Cecal content metabolites of OMM12-colonized versus germ-free mice at 12 weeks

Germ-free mice were colonized by co-housing with mice carrying OMM12, a defined community of twelve mouse gut bacterial strains, and were compared with mice kept germ-free. Both sexes were included and diets were identical. Polar metabolites in cecal contents were measured by targeted HILIC LC-MS in negative mode.

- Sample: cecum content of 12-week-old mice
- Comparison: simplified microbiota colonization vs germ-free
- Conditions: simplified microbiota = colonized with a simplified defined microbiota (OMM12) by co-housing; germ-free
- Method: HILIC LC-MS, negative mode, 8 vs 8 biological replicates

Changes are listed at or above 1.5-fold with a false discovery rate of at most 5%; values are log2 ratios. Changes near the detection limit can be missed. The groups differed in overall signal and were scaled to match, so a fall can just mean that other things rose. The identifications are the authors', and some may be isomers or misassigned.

Of 121 compounds tested, 47 were higher and 39 lower in “simplified microbiota” than in “germ-free”.

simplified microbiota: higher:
- Nicotinic acid [+6.9]
- Cholic acid [+6.6]
- Succinic acid [+6.0]
- Fucose [+5.8]
- N-Acetylglutamic acid [+5.5]
- Adenine [+4.7]
- Maleic acid [+4.2]
- Taurine [+4.1]
- Ketoleucine [+3.9]
- Pyroglutamic acid [+3.5]
- 4-Hydroxybenzoic acid [+3.4]
- 6-Hydroxynicotinic acid [+3.2]
- N-Acetylaspartic acid [+3.1]
- 2-Oxoglutaric acid [+3.0]
- N-Acetylleucine [+3.0]
- Uracil [+3.0]
- Pantothenic acid [+2.9]
- N-Acetylphenylalanine [+2.8]
- Biotin [+2.6]
- Pimelic acid [+2.6]
- Hypoxanthine [+2.5]
- N-Formylmethionine [+2.2]
- Creatine [+2.2]
- Alanine [+2.1]
- Sabinic acid [+1.8]
- 5-Hydroxylysine [+1.8]
- Glutaric acid [+1.7]
- 4-Acetamidobutanoic acid [+1.6]
- O-Phosphoserine [+1.5]
- Adipic acid [+1.4]
- Citrulline [+1.3]
- N-Acetylmethionine [+1.2]
- 2,4-Dihydroxyacetophenone [+1.1]
- 3-Dehydroshikimic acid [+1.1]
- Riboflavin [+1.1]
- Glutamic acid [+1.0]
- Cortisol [+0.9]
- Suberic acid [+0.8]
- Anserine [+0.8]
- Pyridoxal [+0.7]
- 10-Hydroxydecanoic acid [+0.7]
- Indolepyruvic acid [+0.6]
- Glucosamine [+0.6]
- Methionine [+0.6]

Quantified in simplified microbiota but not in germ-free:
- Chenodeoxycholic acid [8/8 replicates]
- 2-Aminoethylphosphonic acid [8/8 replicates]
- Carnitine [8/8 replicates]

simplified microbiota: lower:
- Raffinose [-6.7]
- Stachyose [-5.8]
- Gluconic acid [-4.8]
- Shikimic acid [-4.5]
- Asparagine [-4.2]
- Threonine [-3.9]
- Serine [-3.6]
- Glucuronic acid [-3.4]
- Glutamine [-3.4]
- Trehalose [-3.4]
- Histidine [-3.3]
- Uric acid [-3.1]
- Guanosine [-2.9]
- Docosahexaenoic acid [-2.8]
- Arginine [-2.5]
- Ophthalmic acid [-2.4]
- N-Acetylalanine [-2.4]
- Ornithine [-2.3]
- Lysine [-2.1]
- Deoxyuridine [-2.0]
- Glucosamine 6-phosphate [-2.0]
- Methyl beta-D-galactoside [-1.7]
- Adenosine [-1.7]
- Xanthosine [-1.6]
- Sorbitol [-1.5]
- Arabitol [-1.5]
- Tyrosine [-1.4]
- Indoleacetic acid [-1.4]
- Glucose [-1.3]
- Itaconic acid [-1.3]
- Deoxycytidine [-1.2]
- 3-Methylpyruvic acid [-1.2]
- Thymidine [-1.2]
- Uridine [-1.1]
- Cytidine [-1.1]
- Orotic acid [-1.1]
- Corticosterone [-0.9]
- N-Acetylglucosaminylamine [-0.8]
- Leucine [-0.8]

Free cholic and chenodeoxycholic acids rise along with taurine, which fits bacterial bile salt hydrolases splitting taurine-conjugated bile acids. Dietary raffinose, stachyose and trehalose fall while succinate rises, consistent with bacterial fermentation of carbohydrates. Several free amino acids, including asparagine, threonine, serine and glutamine, drop, consistent with bacterial consumption, whereas alanine rises.